RPS4X (Small ribosomal subunit protein eS4), Oryctolagus cuniculus

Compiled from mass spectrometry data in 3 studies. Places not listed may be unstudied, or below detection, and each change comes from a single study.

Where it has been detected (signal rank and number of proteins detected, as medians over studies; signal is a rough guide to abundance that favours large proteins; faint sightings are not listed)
- liver: no. 73 of 1100 (1 study)
- liver (Oryctolagus cuniculus with Rabbit haemorrhagic disease virus): no. 100 of 1200 (1 study)
- heart left ventricle: no. 620 of 4300 (1 study)

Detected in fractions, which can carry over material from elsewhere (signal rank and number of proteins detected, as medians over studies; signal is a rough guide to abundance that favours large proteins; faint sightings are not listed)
- brain, extracellular vesicles: no. 220 of 1600 (1 study)